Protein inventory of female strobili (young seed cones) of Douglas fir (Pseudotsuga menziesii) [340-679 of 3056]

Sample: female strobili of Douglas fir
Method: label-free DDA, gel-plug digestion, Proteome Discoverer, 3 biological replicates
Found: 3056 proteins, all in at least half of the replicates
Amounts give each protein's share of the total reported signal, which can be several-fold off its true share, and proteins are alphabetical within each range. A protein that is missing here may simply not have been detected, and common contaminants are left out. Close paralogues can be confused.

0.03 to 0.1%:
gene_or_accession	name
PSME_00000090-RA	40S ribosomal protein S4-3
PSME_00000094-RA	DNA replication licensing factor MCM2
PSME_00000112-RA	oligouridylate-binding protein 1-like isoform X2
PSME_00000126-RA	methylmalonate-semialdehyde dehydrogenase
PSME_00000350-RA	beta-fructofuranosidase 1-like
PSME_00000392-RA	copper transport protein ATX1-like
PSME_00000537-RA	ruBisCO large subunit-binding protein subunit alpha isoform X1
PSME_00000594-RA	putative 4-hydroxy-4-methyl-2-oxoglutarate aldolase 2
PSME_00000620-RA	probable aldehyde dehydrogenase
PSME_00000728-RA	Proteasome subunit beta type-6
PSME_00000764-RA	carbamoyl-phosphate synthase large chain, chloroplastic-like
PSME_00000923-RA	biotin carboxylase 1, chloroplastic
PSME_00000946-RA	4-hydroxy-3-methylbut-2-en-1-yl diphosphate synthase, chloroplastic
PSME_00000976-RA	hsp70-binding protein 1-like
PSME_00001090-RA	clathrin heavy chain 1-like
PSME_00001167-RA	LOW QUALITY PROTEIN: 3-isopropylmalate dehydratase large subunit-like
PSME_00001168-RA	3-isopropylmalate dehydratase large subunit
PSME_00001196-RA	proteasome subunit beta type-5
PSME_00001492-RA	la protein 1
PSME_00001496-RA	cyclase-associated protein 1
PSME_00001930-RA	alanine aminotransferase 2
PSME_00002059-RA	cysteine desulfurase 1, mitochondrial
PSME_00002235-RA	RNA-binding protein Nova-1 isoform X2
PSME_00002291-RA	60S ribosomal protein L27a-3
PSME_00002410-RA	4-hydroxy-3-methylbut-2-enyl diphosphate reductase, chloroplastic-like
PSME_00002449-RA	60S ribosomal protein L7-2
PSME_00002552-RA	universal stress protein A-like protein
PSME_00002625-RA	acyl-CoA-binding domain-containing protein 1-like
PSME_00002639-RA	lactoylglutathione lyase
PSME_00002720-RA	40S ribosomal protein S14
PSME_00002971-RA	lysine--tRNA ligase-like isoform X1
PSME_00003134-RA	WD-40 repeat-containing protein MSI4-like
PSME_00003145-RA	60S ribosomal protein L4
PSME_00003150-RA	60S ribosomal protein L4
PSME_00003459-RA	stromal 70 kDa heat shock-related protein, chloroplastic-like
PSME_00003738-RA	ATP-dependent zinc metalloprotease FTSH 2
PSME_00004528-RA	cytochrome c1-2, heme protein, mitochondrial
PSME_00004775-RA	peptide methionine sulfoxide reductase A1-like
PSME_00004895-RA	phosphomethylpyrimidine synthase, chloroplastic isoform X1
PSME_00005064-RA	protein disulfide isomerase-like 2-3
PSME_00005065-RA	protein disulfide isomerase-like 2-3
PSME_00005303-RA	heat shock protein 90-1
PSME_00005306-RA	aconitate hydratase, cytoplasmic
PSME_00005464-RA	peroxiredoxin-2B-like
PSME_00005832-RA	NADP-dependent malic enzyme isoform X1
PSME_00005953-RA	serine hydroxymethyltransferase, mitochondrial
PSME_00006168-RA	Diphosphomevalonate decarboxylase
PSME_00006277-RA	LOW QUALITY PROTEIN: acidic leucine-rich nuclear phosphoprotein 32-related protein-like
PSME_00006320-RA	glutathione reductase, cytosolic
PSME_00006455-RA	65-kDa microtubule-associated protein 1
PSME_00006584-RA	dihydropyrimidine dehydrogenase
PSME_00006612-RA	polypyrimidine tract-binding protein homolog 3-like isoform X1
PSME_00006683-RA	caffeic acid 3-O-methyltransferase
PSME_00007036-RA	serpin-ZX
PSME_00007301-RA	60S ribosomal protein L35a-3-like
PSME_00007485-RA	actin
PSME_00007502-RA	mannose-1-phosphate guanyltransferase alpha isoform X1
PSME_00007531-RA	translationally-controlled tumor protein homolog
PSME_00007653-RA	40S ribosomal protein S19-3
PSME_00007668-RA	S-formylglutathione hydrolase
PSME_00007787-RA	malonyl-CoA-acyl carrier protein transacylase, mitochondrial
PSME_00007932-RA	presequence protease 1, chloroplastic/mitochondrial
PSME_00008063-RA	coatomer subunit beta-1
PSME_00008600-RA	glucosidase 2 subunit beta isoform X1
PSME_00008710-RA	chaperonin CPN60-like 2, mitochondrial-like
PSME_00008711-RA	proteasome subunit alpha type-2-B
PSME_00009118-RA	embryonic protein DC-8 isoform X1
PSME_00009233-RA	superoxide dismutase
PSME_00009333-RA	UBP1-associated protein 2B-like
PSME_00009413-RA	ran-binding protein 1 homolog b
PSME_00009546-RA	probable 1-deoxy-D-xylulose-5-phosphate synthase 2, chloroplastic
PSME_00009653-RA	acetyl-CoA carboxylase 1-like
PSME_00009850-RA	transmembrane protein 214
PSME_00009938-RA	catalase isozyme 1-like
PSME_00010101-RA	obg-like ATPase 1-like
PSME_00010289-RA	succinate dehydrogenase
PSME_00010293-RA	apolipoprotein D
PSME_00010968-RA	T-complex protein 1 subunit gamma
PSME_00011002-RA	26S proteasome non-ATPase regulatory subunit 2 homolog A
PSME_00011004-RA	cell division protein FtsZ homolog 1, chloroplastic
PSME_00011075-RA	chaperonin CPN60-2, mitochondrial
PSME_00011076-RA	proteasome subunit alpha type-6
PSME_00011156-RA	peroxisomal fatty acid beta-oxidation multifunctional protein MFP2
PSME_00011218-RA	dnaJ homolog 1, mitochondrial-like
PSME_00011337-RA	stomatin-like protein 2, mitochondrial
PSME_00011517-RA	protein ROOT HAIR DEFECTIVE 3 homolog 1
PSME_00011716-RA	phenylalanine ammonia-lyase
PSME_00011993-RA	aspartate--tRNA ligase, cytoplasmic
PSME_00012000-RA	dihydroflavonol-4-reductase
PSME_00012066-RA	dynamin-related protein 4C-like
PSME_00012237-RA	NADPH--cytochrome P450 reductase-like
PSME_00012513-RA	glutamate decarboxylase 1
PSME_00012533-RA	40S ribosomal protein S2-2-like
PSME_00012606-RA	NAP1-related protein 2-like
PSME_00012753-RA	latex abundant family protein
PSME_00012922-RA	probable NAD(P)H dehydrogenase (quinone) FQR1-like 1
PSME_00012989-RA	photosystem II protein D2 (chloroplast)
PSME_00013000-RA	40S ribosomal protein S12-like
PSME_00013059-RA	Aminopeptidase N
PSME_00013579-RA	DEAD-box ATP-dependent RNA helicase 56
PSME_00013613-RA	GTP-binding nuclear protein Ran1B isoform X1
PSME_00013615-RA	Endoplasmic reticulum vesicle transporter protein isoform 1
PSME_00013626-RA	Coatomer subunit delta
PSME_00013636-RA	laccase-12-like
PSME_00014088-RA	ATP synthase CF1 alpha subunit (chloroplast) (chloroplast)
PSME_00014230-RA	26S proteasome non-ATPase regulatory subunit 4 homolog
PSME_00014373-RA	thiol protease aleurain-like
PSME_00014556-RA	elongation factor 1-alpha isoform 1
PSME_00014614-RA	glutamine synthetase cytosolic isozyme
PSME_00014860-RA	gamma-glutamyltranspeptidase 3 isoform X2
PSME_00014905-RA	FRIGIDA-like protein 4a
PSME_00014971-RA	probable voltage-gated potassium channel subunit beta
PSME_00015044-RA	universal stress protein A-like protein
PSME_00015245-RA	pentatricopeptide repeat-containing protein At4g32450, mitochondrial-like
PSME_00015545-RA	elongation factor Tu, mitochondrial-like isoform X1
PSME_00015562-RA	nucleoside diphosphate kinase 3-like
PSME_00015659-RA	dihydrolipoyl dehydrogenase 2, chloroplastic
PSME_00015805-RA	enolase 1, chloroplastic
PSME_00016010-RA	phosphoserine aminotransferase 1, chloroplastic-like
PSME_00016027-RA	peroxidase 12
PSME_00016131-RA	probable rhamnose biosynthetic enzyme 1
PSME_00016171-RA	probable RNA-binding protein 46
PSME_00016191-RA	sulfite reductase
PSME_00016249-RA	thiamine thiazole synthase 2, chloroplastic-like
PSME_00016306-RA	40S ribosomal protein S19-3
PSME_00016527-RA	villin-3
PSME_00016707-RA	ubiquitin-activating enzyme E1 2
PSME_00016742-RA	alpha-1,4 glucan phosphorylase L isozyme, chloroplastic/amyloplastic
PSME_00016811-RA	pyruvate dehydrogenase E1 component subunit alpha, mitochondrial-like
PSME_00016881-RA	40S ribosomal protein S3a-like
PSME_00017519-RA	importin-5
PSME_00017647-RA	cysteine synthase, chloroplastic/chromoplastic-like isoform X1
PSME_00017765-RA	1,4-dihydroxy-2-naphthoyl-CoA synthase, peroxisomal isoform X1
PSME_00018109-RA	DEAD-box ATP-dependent RNA helicase 3, chloroplastic
PSME_00018232-RA	proteasome subunit alpha type-7
PSME_00018242-RA	delta-1-pyrroline-5-carboxylate synthase
PSME_00018410-RA	Flavonol synthase
PSME_00018671-RA	RNA-binding family protein isoform 1
PSME_00018788-RA	protochlorophyllide reductase
PSME_00018861-RA	T-complex protein 1 subunit theta-like
PSME_00019291-RA	3-isopropylmalate dehydratase, small subunit
PSME_00019422-RA	33 kDa ribonucleoprotein, chloroplastic
PSME_00019437-RA	pyruvate kinase, cytosolic isozyme-like
PSME_00019786-RA	elongation factor 1-gamma
PSME_00020215-RA	6-phosphogluconate dehydrogenase, decarboxylating 1, chloroplastic-like isoform X3
PSME_00020297-RA	acid phosphatase, putative
PSME_00020557-RA	sucrase-related family protein
PSME_00020701-RA	60S ribosomal protein L14-1
PSME_00021428-RA	putative dihydroxy-acid dehydratase, mitochondrial
PSME_00021857-RA	photosystem I P700 apoprotein A1 (chloroplast)
PSME_00021951-RA	40S ribosomal protein S13
PSME_00022060-RA	UDP-glucuronic acid decarboxylase 6-like
PSME_00022123-RA	pectinesterase 31
PSME_00022177-RA	4-coumarate--CoA ligase 2 isoform X1
PSME_00022324-RA	D-3-phosphoglycerate dehydrogenase 1, chloroplastic
PSME_00022411-RA	not_annotated
PSME_00022451-RA	adenosylhomocysteinase
PSME_00022740-RA	ABC transporter E family member 2 isoform X1
PSME_00023024-RA	protein BOBBER 1
PSME_00023537-RA	14 kDa zinc-binding protein
PSME_00023734-RA	T-complex protein 1 subunit delta-like
PSME_00024151-RA	malate dehydrogenase, glyoxysomal-like isoform X1
PSME_00024754-RA	probable beta-D-xylosidase 7
PSME_00024987-RA	cationic peroxidase 1-like
PSME_00025102-RA	S-adenosylmethionine synthase 1
PSME_00025180-RA	ATP synthase subunit beta vacuolar, putative
PSME_00025506-RA	60S ribosomal protein L8, putative
PSME_00025749-RA	proliferation-associated protein 2G4 isoform X1
PSME_00025843-RA	syntaxin-22-like
PSME_00025934-RA	glyceraldehyde-3-phosphate dehydrogenase B
PSME_00026033-RA	glyceraldehyde-3-phosphate dehydrogenase B, chloroplastic
PSME_00026247-RA	Lipid transfer protein
PSME_00026338-RA	Uncharacterized protein TCM_006340
PSME_00026889-RA	heavy metal-associated isoprenylated plant protein 26-like
PSME_00026950-RA	acetyl-CoA acetyltransferase, cytosolic 1
PSME_00027089-RA	dihydrolipoyllysine-residue succinyltransferase component of 2-oxoglutarate dehydrogenase complex 2, mitochondrial-like
PSME_00027175-RA	hydroxymethylglutaryl-CoA synthase-like isoform X2
PSME_00027247-RA	nuclear autoantigenic sperm protein
PSME_00027664-RA	fructose-1,6-bisphosphatase, chloroplastic
PSME_00027717-RA	eukaryotic translation initiation factor 3 subunit H
PSME_00027950-RA	uridine 5'-monophosphate synthase
PSME_00028587-RA	GDP-mannose-3',5'-epimerase
PSME_00028690-RA	probable serine/threonine-protein kinase At4g35230
PSME_00029109-RA	protein HOTHEAD-like
PSME_00029135-RA	probable linoleate 9S-lipoxygenase 5-like
PSME_00029244-RA	nucleolin
PSME_00029905-RA	bifunctional aspartate aminotransferase and glutamate/aspartate-prephenate aminotransferase
PSME_00031401-RA	probable quinone oxidoreductase
PSME_00031628-RA	60S ribosomal protein L6-like
PSME_00031787-RA	bifunctional 3-dehydroquinate dehydratase/shikimate dehydrogenase, chloroplastic isoform X1
PSME_00031932-RA	probable glucan endo-1,3-beta-glucosidase A6
PSME_00031945-RA	NAD(P)-binding rossmann-fold protein
PSME_00032422-RA	calreticulin isoform X2
PSME_00032446-RA	photosystem II 22 kDa protein, chloroplastic-like
PSME_00032790-RA	formate--tetrahydrofolate ligase-like
PSME_00032798-RA	small nuclear ribonucleoprotein Sm D3-like
PSME_00033216-RA	glucose-1-phosphate adenylyltransferase
PSME_00033267-RA	probable methionine--tRNA ligase isoform X4
PSME_00033280-RA	importin alpha, putative
PSME_00033571-RA	glutamate--glyoxylate aminotransferase 1
PSME_00033903-RA	L-ascorbate peroxidase, cytosolic
PSME_00034257-RA	UDP-glycosyltransferase 86A1-like
PSME_00034312-RA	putative phosphatidylglycerol/phosphatidylinositol transfer protein DDB_G0282179
PSME_00035043-RA	hydroxyacyl-ACP Dehydrase
PSME_00035254-RA	probable non-specific lipid-transfer protein 3
PSME_00035333-RA	NADH--cytochrome b5 reductase 1-like
PSME_00035611-RA	phosphoglucomutase, putative
PSME_00035770-RA	nuclear pore complex protein NUP50A
PSME_00036544-RA	Lipid transfer protein
PSME_00036730-RA	glutamate dehydrogenase 1
PSME_00037004-RA	leucoanthocyanidin dioxygenase
PSME_00037095-RA	mitochondrial outer membrane protein porin 5
PSME_00037123-RA	dihydrolipoyllysine-residue acetyltransferase component 5 of pyruvate dehydrogenase complex, chloroplastic
PSME_00037194-RA	peroxiredoxin Q, chloroplastic
PSME_00037338-RA	BAHD family acyltransferase, clade V
PSME_00037425-RA	transaldolase-like protein
PSME_00037641-RA	expansin-A4
PSME_00037656-RA	31 kDa ribonucleoprotein, chloroplastic-like
PSME_00037724-RA	malate dehydrogenase, chloroplastic
PSME_00038031-RA	proliferating cell nuclear antigen
PSME_00038361-RA	methyl-CpG-binding domain-containing protein 11-like
PSME_00038759-RA	asparagine--tRNA ligase, cytoplasmic 1-like
PSME_00039428-RA	DEAD-box ATP-dependent RNA helicase 53
PSME_00040253-RA	
PSME_00040445-RA	poly(rC)-binding protein 4
PSME_00040861-RA	superoxide dismutase
PSME_00040896-RA	NADH dehydrogenase
PSME_00042228-RA	granule-bound starch synthase 1, chloroplastic/amyloplastic-like isoform X3
PSME_00042423-RA	60S ribosomal protein L10
PSME_00042476-RA	fibrous sheath CABYR-binding protein-like isoform X2
PSME_00044004-RA	nitrogen regulatory protein P-II homolog
PSME_00044176-RA	putative UDP-rhamnose:rhamnosyltransferase 1
PSME_00044321-RA	isoflavone reductase-like protein
PSME_00044624-RA	glutelin type-A 1-like
PSME_00044856-RA	acetyl-CoA carboxylase 1-like
PSME_00045363-RA	chlorophyll a-b binding protein 6, chloroplastic-like
PSME_00045849-RA	probable aldo-keto reductase 2
PSME_00046146-RA	tryptophan synthase beta chain 1
PSME_00046203-RA	linoleate 9S-lipoxygenase 5, chloroplastic-like isoform X2
PSME_00046263-RA	probable E3 ubiquitin-protein ligase ARI2
PSME_00046317-RA	Uncharacterized protein isoform 1
PSME_00046428-RA	cinnamoyl-CoA reductase 1
PSME_00046745-RA	malate dehydrogenase, mitochondrial-like
PSME_00046838-RA	cell division control protein 48 homolog D
PSME_00047352-RA	peroxidase 27-like
PSME_00047574-RA	40S ribosomal protein S21-2
PSME_00047616-RA	glutaredoxin
PSME_00047747-RA	serine hydroxymethyltransferase 4
PSME_00047810-RA	40S ribosomal protein S25, putative
PSME_00047882-RA	14-3-3-like protein
PSME_00047906-RA	ferredoxin--NADP reductase, putative
PSME_00048624-RA	transmembrane emp24 domain-containing protein p24beta3
PSME_00048997-RA	flavonol synthase/flavanone 3-hydroxylase
PSME_00049016-RA	peroxidase 72-like
PSME_00049080-RA	peroxidase 72-like
PSME_00049527-RA	eukaryotic initiation factor 4A-14
PSME_00050044-RA	thioredoxin H4-1
PSME_00050168-RA	deoxyuridine 5'-triphosphate nucleotidohydrolase
PSME_00050431-RA	leucoanthocyanidin dioxygenase
PSME_00050444-RA	small ubiquitin-related modifier 1
PSME_00051006-RA	24-methylene lophenol C-24 methyltransferase
PSME_00051045-RA	aspartate aminotransferase, chloroplastic isoform X1
PSME_00052028-RA	phospholipase D alpha 1
PSME_00052718-RA	photosystem II 10 kDa polypeptide, chloroplastic
PSME_00053194-RA	phosphoserine aminotransferase 2, chloroplastic-like, partial
PSME_00053438-RA	threonine synthase, chloroplastic-like
PSME_00053840-RA	60S ribosomal protein L31
PSME_00054411-RA	proteasome subunit alpha type-4
PSME_00054504-RA	Heterodimeric geranylgeranyl pyrophosphate synthase small subunit
PSME_00055015-RA	6-phosphogluconate dehydrogenase, decarboxylating 1, chloroplastic-like isoform X3
PSME_00055308-RA	dynamin-2A-like
PSME_00055512-RA	fibrous sheath CABYR-binding protein-like isoform X2
PSME_00055596-RA	glycine-rich RNA-binding protein 7-like
PSME_00056062-RA	probable rhamnose biosynthetic enzyme 1
PSME_00056206-RA	photosystem I reaction center subunit III, chloroplastic
PSME_00056527-RA	enolase

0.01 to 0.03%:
id	protein
PSME_00000652-RA	alpha/beta fold hydrolase
PSME_00001164-RA	sucrose synthase 2
PSME_00001540-RA	adenylosuccinate synthetase, chloroplastic-like
PSME_00001649-RA	vesicle-fusing ATPase-like isoform X1
PSME_00002215-RA	clathrin light chain 2
PSME_00003130-RA	stem-specific protein TSJT1-like
PSME_00004099-RA	cytochrome c oxidase subunit 5b-2, mitochondrial
PSME_00004599-RA	alanine--glyoxylate aminotransferase 2 homolog 1, mitochondrial
PSME_00005856-RA	60S ribosomal protein L8
PSME_00005866-RA	citrate synthase, glyoxysomal
PSME_00006420-RA	conserved oligomeric Golgi complex subunit 3
PSME_00007510-RA	GDSL esterase/lipase At4g01130-like
PSME_00007815-RA	30S ribosomal protein 2, chloroplastic
PSME_00007892-RA	3-hydroxyisobutyryl-CoA hydrolase-like protein 3, mitochondrial
PSME_00008159-RA	dolichyl-diphosphooligosaccharide--protein glycosyltransferase subunit 2, partial
PSME_00009208-RA	serine--tRNA ligase isoform X2
PSME_00010490-RA	30S ribosomal protein S9, chloroplastic-like
PSME_00011553-RA	26S protease regulatory subunit 7
PSME_00011579-RA	50S ribosomal protein L5, chloroplastic
PSME_00012180-RA	U-box domain-containing protein 72-like
PSME_00013095-RA	2-oxoglutarate dehydrogenase, mitochondrial
PSME_00014646-RA	KH domain-containing protein At4g18375
PSME_00014796-RA	ribulose bisphosphate carboxylase/oxygenase activase, chloroplastic-like isoform X1
PSME_00016282-RA	FAM10 family protein At4g22670
PSME_00017761-RA	40S ribosomal protein S23
PSME_00017878-RA	KH domain-containing protein At5g56140 isoform X1
PSME_00019345-RA	LOW QUALITY PROTEIN: aconitate hydratase, cytoplasmic
PSME_00020105-RA	dynamin-related protein 5A
PSME_00020576-RA	protein ECERIFERUM 26-like
PSME_00021059-RA	glucose-6-phosphate isomerase 1, chloroplastic
PSME_00021535-RA	aspartate-semialdehyde dehydrogenase
PSME_00022285-RA	
PSME_00023409-RA	argininosuccinate synthase, chloroplastic-like
PSME_00024130-RA	mannosylglycoprotein endo-beta-mannosidase-like
PSME_00025250-RA	lysM and putative peptidoglycan-binding domain-containing protein 2-like isoform X2
PSME_00026116-RA	NADH dehydrogenase
PSME_00026577-RA	S-adenosylmethionine synthase 2
PSME_00029779-RA	vacuolar-sorting receptor 3
PSME_00030692-RA	basic leucine zipper and W2 domain-containing protein 2-like
PSME_00030925-RA	serine hydroxymethyltransferase 3, chloroplastic
PSME_00030979-RA	RNA-binding protein CP29B, chloroplastic
PSME_00031098-RA	cell division cycle protein 48 homolog
PSME_00031543-RA	40S ribosomal protein S2-2-like
PSME_00031559-RA	probable methyltransferase PMT21
PSME_00031568-RA	quinone oxidoreductase PIG3
PSME_00032898-RA	aldose 1-epimerase
PSME_00033087-RA	outer envelope pore protein 24A, chloroplastic-like
PSME_00033089-RA	aldose 1-epimerase-like
PSME_00035217-RA	cell division cycle protein 48 homolog
PSME_00035895-RA	isocitrate dehydrogenase
PSME_00037362-RA	26S proteasome regulatory subunit 4 homolog A
PSME_00037505-RA	translocon-associated protein subunit alpha-like
PSME_00038632-RA	ribosomal L1 domain-containing protein 1 isoform X1
PSME_00039500-RA	inosine-5'-monophosphate dehydrogenase 2
PSME_00040305-RA	UBP1-associated protein 2A-like
PSME_00040999-RA	RAN GTPase-activating protein 2
PSME_00043465-RA	glucose-6-phosphate 1-dehydrogenase, chloroplastic-like isoform X2
PSME_00043730-RA	grpE protein homolog, mitochondrial
PSME_00045450-RA	Ferredoxin-related
PSME_00050316-RA	flavonol synthase/flavanone 3-hydroxylase-like
PSME_00051101-RA	monothiol glutaredoxin-S17
PSME_00051409-RA	naringenin,2-oxoglutarate 3-dioxygenase-like
PSME_00051846-RA	eukaryotic peptide chain release factor subunit 1-3
PSME_00054279-RA	pathogenesis-related protein PR-4-like